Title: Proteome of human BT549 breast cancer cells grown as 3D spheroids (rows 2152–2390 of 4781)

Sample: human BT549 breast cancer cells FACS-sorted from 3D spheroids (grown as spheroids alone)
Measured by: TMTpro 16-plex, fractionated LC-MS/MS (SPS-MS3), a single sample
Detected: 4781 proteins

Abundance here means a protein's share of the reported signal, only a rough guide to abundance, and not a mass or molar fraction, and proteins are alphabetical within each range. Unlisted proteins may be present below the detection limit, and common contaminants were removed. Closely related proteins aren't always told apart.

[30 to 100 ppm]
Gene	Description
AARSD1	Alanyl-tRNA editing protein Aarsd1
ADISSP	Adipose-secreted signaling protein
AKR1C2	Aldo-keto reductase family 1 member C2
AP3S1	AP-3 complex subunit sigma-1
APP	Amyloid-beta precursor protein
ARHGDIB	Rho GDP-dissociation inhibitor 2
ARHGEF7	Rho guanine nucleotide exchange factor 7
ARMC1	Armadillo repeat-containing protein 1
ARPC1A	Actin-related protein 2/3 complex subunit 1A
ASL	Argininosuccinate lyase
ATG3	Ubiquitin-like-conjugating enzyme ATG3
ATP6V1D	V-type proton ATPase subunit D
ATPAF1	ATP synthase mitochondrial F1 complex assembly factor 1
ATRX	Transcriptional regulator ATRX
ATXN2	Ataxin-2
BANF1	Barrier-to-autointegration factor
BCAT1	Branched-chain-amino-acid aminotransferase, cytosolic
BIRC2	Baculoviral IAP repeat-containing protein 2
BMP2KL	Putative BMP-2-inducible kinase-like protein
BMS1	Ribosome biogenesis protein BMS1 homolog
BOLA2	BolA-like protein 2
BRD2	Bromodomain-containing protein 2
C4A	Complement C4-A
CARHSP1	Calcium-regulated heat-stable protein 1
CC2D1B	Coiled-coil and C2 domain-containing protein 1B
CDC27	Cell division cycle protein 27 homolog
CDC34	Ubiquitin-conjugating enzyme E2 R1
CDK16	Cyclin-dependent kinase 16
CEP170B	Centrosomal protein of 170 kDa protein B
CFAP298	Cilia- and flagella-associated protein 298
CFL2	Cofilin-2
CHLSN	Protein cholesin
CHMP4A	Charged multivesicular body protein 4a
CLASP1	CLIP-associating protein 1
CLIC3	Chloride intracellular channel protein 3
CLIP2	CAP-Gly domain-containing linker protein 2
CMAS	N-acylneuraminate cytidylyltransferase
CNOT9	CCR4-NOT transcription complex subunit 9
CNPY3	Protein canopy homolog 3
COG8	Conserved oligomeric Golgi complex subunit 8
COL15A1	Collagen alpha-1(XV) chain
COL6A1	Collagen alpha-1(VI) chain
CPT2	Carnitine O-palmitoyltransferase 2, mitochondrial
CREBBP	CREB-binding protein
CRYBG1	Beta/gamma crystallin domain-containing protein 1
CTSZ	Cathepsin Z
CWC27	Spliceosome-associated protein CWC27 homolog
CWF19L1	CWF19-like protein 1
DBR1	Lariat debranching enzyme
DCAF13	DDB1- and CUL4-associated factor 13
DCTN3	Dynactin subunit 3
DDHD2	Triacylglycerol hydrolase DDHD2
DDX20	Probable ATP-dependent RNA helicase DDX20
DNAAF5	Dynein axonemal assembly factor 5
DNAH9	Dynein axonemal heavy chain 9
DNAJA3	DnaJ homolog subfamily A member 3, mitochondrial
DNAJC2	DnaJ homolog subfamily C member 2
DNASE2	Deoxyribonuclease-2-alpha
DYRK1A	Dual specificity tyrosine-phosphorylation-regulated kinase 1A
E9PSI1	Transmembrane 9 superfamily member
EGLN1	Egl nine homolog 1
EIF2B4	Translation initiation factor eIF2B subunit delta
EMC2	ER membrane protein complex subunit 2
EXOSC3	Exosome complex component RRP40
EXOSC5	Exosome complex component RRP46
EXOSC7	Exosome complex component RRP42
FAM114A2	Protein FAM114A2
FAM3C	Protein FAM3C
FCHO2	F-BAR domain only protein 2
FHL1	Four and a half LIM domains protein 1
FNBP1L	Formin-binding protein 1-like
GCDH	Glutaryl-CoA dehydrogenase, mitochondrial
GGA3	ADP-ribosylation factor-binding protein GGA3
GLA	Alpha-galactosidase A
GOLGA5	Golgin subfamily A member 5
GOLM1	Golgi membrane protein 1
GOPC	Golgi-associated PDZ and coiled-coil motif-containing protein
GPX4	Phospholipid hydroperoxide glutathione peroxidase GPX4
GSTT2	Glutathione S-transferase theta-2
GUK1	Guanylate kinase
HARS2	Histidine--tRNA ligase, mitochondrial
IFIT3	Interferon-induced protein with tetratricopeptide repeats 3
IGBP1	Immunoglobulin-binding protein 1
IKBKB	Inhibitor of nuclear factor kappa-B kinase subunit beta
ITCH	E3 ubiquitin-protein ligase Itchy homolog
KDM2A	Lysine-specific demethylase 2A
KDM5C	Lysine-specific demethylase 5C
KIFC1	Kinesin-like protein KIFC1
LAMB2	Laminin subunit beta-2
LGALS3BP	Galectin-3-binding protein
LIG3	DNA ligase 3
MAP2K1	Dual specificity mitogen-activated protein kinase kinase 1
MAP2K4	Dual specificity mitogen-activated protein kinase kinase 4
MCMBP	Mini-chromosome maintenance complex-binding protein
MDP1	Magnesium-dependent phosphatase 1
MED1	Mediator of RNA polymerase II transcription subunit 1
MGME1	Mitochondrial genome maintenance exonuclease 1
MICOS13	MICOS complex subunit MIC13
MORF4L1	Mortality factor 4-like protein 1
MRPL13	Large ribosomal subunit protein uL13m
MRPL40	Large ribosomal subunit protein mL40
MTMR9	Myotubularin-related protein 9
MTOR	Serine/threonine-protein kinase mTOR
MYH2	Myosin-2
MYH6	Myosin-6
NAGLU	Alpha-N-acetylglucosaminidase
NCBP3	Nuclear cap-binding protein subunit 3
NCOA7	Nuclear receptor coactivator 7
NDUFA7	NADH dehydrogenase [ubiquinone] 1 alpha subcomplex subunit 7
NELFCD	Negative elongation factor C/D
NEMF	Ribosome quality control complex subunit NEMF
NES	Nestin
NIPBL	Nipped-B-like protein
NOMO2	BOS complex subunit NOMO2
NPEPL1	Probable aminopeptidase NPEPL1
NUDT4	Diphosphoinositol polyphosphate phosphohydrolase 2
NUF2	Kinetochore protein Nuf2
NUP188	Nucleoporin NUP188
NUP35	Nucleoporin NUP35
NUP85	Nuclear pore complex protein Nup85
OGFOD1	Prolyl 3-hydroxylase OGFOD1
PAAF1	Proteasomal ATPase-associated factor 1
PAFAH1B3	Platelet-activating factor acetylhydrolase IB subunit alpha1
PANK4	4'-phosphopantetheine phosphatase
PARD6B	Partitioning defective 6 homolog beta
PARG	Poly(ADP-ribose) glycohydrolase
PCBD1	Pterin-4-alpha-carbinolamine dehydratase
PCCB	Propionyl-CoA carboxylase beta chain, mitochondrial
PCNP	PEST proteolytic signal-containing nuclear protein
PDXK	Pyridoxal kinase
PDZD11	PDZ domain-containing protein 11
PELP1	Proline-, glutamic acid- and leucine-rich protein 1
PLEKHF2	Pleckstrin homology domain-containing family F member 2
PLXNB2	Plexin-B2
PNISR	Arginine/serine-rich protein PNISR
POGZ	Pogo transposable element with ZNF domain
POLB	DNA polymerase beta
POLD2	DNA polymerase delta subunit 2
POLE3	DNA polymerase epsilon subunit 3
PPAN	Suppressor of SWI4 1 homolog
PPM1F	Protein phosphatase 1F
PPP1R18	Phostensin
PPP4C	Serine/threonine-protein phosphatase 4 catalytic subunit
PPT1	Palmitoyl-protein thioesterase 1
PRIM1	DNA primase small subunit
PRKAA1	5'-AMP-activated protein kinase catalytic subunit alpha-1
PRPSAP2	Phosphoribosyl pyrophosphate synthase-associated protein 2
PSMB9	Proteasome subunit beta type-9
PSME3IP1	PSME3-interacting protein
PSMG3	Proteasome assembly chaperone 3
PTPRF	Receptor-type tyrosine-protein phosphatase F
PURA	Transcriptional activator protein Pur-alpha
QPRT	Nicotinate-nucleotide pyrophosphorylase [carboxylating]
QSOX2	Sulfhydryl oxidase 2
RAB1B	Ras-related protein Rab-1B
RAB21	Ras-related protein Rab-21
RAB3GAP1	Rab3 GTPase-activating protein catalytic subunit
RAB5A	Ras-related protein Rab-5A
RBM28	RNA-binding protein 28
RBM33	RNA-binding protein 33
RBM5	RNA-binding protein 5
RCOR1	REST corepressor 1
RCOR3	REST corepressor 3
RIDA	2-iminobutanoate/2-iminopropanoate deaminase
RING1	E3 ubiquitin-protein ligase RING1
RPL36AL	Ribosomal protein eL42-like
RPS23	Small ribosomal subunit protein uS12
RPS29	Small ribosomal subunit protein uS14
RPS6KA3	Ribosomal protein S6 kinase alpha-3
RTN4	Reticulon-4
SAP30BP	SAP30-binding protein
SCAF1	Splicing factor, arginine/serine-rich 19
SCAF11	Protein SCAF11
SCAF8	SR-related and CTD-associated factor 8
SCLY	Selenocysteine lyase
SDSL	Serine dehydratase-like
SETD7	Histone-lysine N-methyltransferase SETD7
SH3BGRL	Adapter SH3BGRL
SH3PXD2B	SH3 and PX domain-containing protein 2B
SLC1A5	Neutral amino acid transporter B(0)
SLC38A2	Sodium-coupled neutral amino acid symporter 2
SMG8	Nonsense-mediated mRNA decay factor SMG8
SMG9	Nonsense-mediated mRNA decay factor SMG9
SNX4	Sorting nexin-4
SORCS2	VPS10 domain-containing receptor SorCS2
SORD	Sorbitol dehydrogenase
SPECC1L	Cytospin-A
SRGAP2	SLIT-ROBO Rho GTPase-activating protein 2
SRP72	Signal recognition particle subunit SRP72
SSU72	RNA polymerase II subunit A C-terminal domain phosphatase SSU72
STAMBP	STAM-binding protein
STK38	Serine/threonine-protein kinase 38
STRBP	Spermatid perinuclear RNA-binding protein
STRIP1	Striatin-interacting protein 1
STXBP3	Syntaxin-binding protein 3
SUGP2	SURP and G-patch domain-containing protein 2
TASOR	Protein TASOR
TAX1BP1	Tax1-binding protein 1
TBC1D17	TBC1 domain family member 17
TBC1D22A	TBC1 domain family member 22A
TBCK	TBC domain-containing protein kinase-like protein
TFIP11	Tuftelin-interacting protein 11
TMED9	Transmembrane emp24 domain-containing protein 9
TMEM123	Porimin
TOM1L2	TOM1-like protein 2
TPD52L1	Tumor protein D53
TRADD	Tumor necrosis factor receptor type 1-associated DEATH domain protein
TRAPPC12	Trafficking protein particle complex subunit 12
TRAPPC2L	Trafficking protein particle complex subunit 2-like protein
TRIM26	Tripartite motif-containing protein 26
TSC2	Tuberin
TTC1	Tetratricopeptide repeat protein 1
TXLNG	Gamma-taxilin
UBAP2	Ubiquitin-associated protein 2
UBE2C	Ubiquitin-conjugating enzyme E2 C
UBE4B	Ubiquitin conjugation factor E4 B
UFSP2	Ufm1-specific protease 2
USP24	Ubiquitin carboxyl-terminal hydrolase 24
USP48	Ubiquitin carboxyl-terminal hydrolase 48
VAPA	Vesicle-associated membrane protein-associated protein A
VIRMA	Protein virilizer homolog
VPS16	Vacuolar protein sorting-associated protein 16 homolog
VPS18	Vacuolar protein sorting-associated protein 18 homolog
VPS25	Vacuolar protein-sorting-associated protein 25
VPS29	Vacuolar protein sorting-associated protein 29
VPS53	Vacuolar protein sorting-associated protein 53 homolog
WASF2	Actin-binding protein WASF2
WASHC5	WASH complex subunit 5
WDR43	WD repeat-containing protein 43
XRCC1	DNA repair protein XRCC1
XRN1	5'-3' exoribonuclease 1
YARS2	Tyrosine--tRNA ligase, mitochondrial
YJU2	Splicing factor YJU2
YTHDC1	YTH domain-containing protein 1
YTHDF1	YTH domain-containing family protein 1
ZC2HC1A	Zinc finger C2HC domain-containing protein 1A
ZCCHC8	Zinc finger CCHC domain-containing protein 8
ZNF326	DBIRD complex subunit ZNF326
ZNF638	Zinc finger protein 638